LIPA Lipase, Bos taurus

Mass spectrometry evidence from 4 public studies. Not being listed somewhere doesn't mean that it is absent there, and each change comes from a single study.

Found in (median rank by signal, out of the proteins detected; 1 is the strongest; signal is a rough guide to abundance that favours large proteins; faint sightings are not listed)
peripheral blood lymphocytes — no. 1100 of 1900 (1 study)
submandibular gland — no. 1900 of 3100 (1 study)
kidney — no. 2600 of 5200 (1 study)
anterior pituitary — no. 2400 of 3800 (1 study)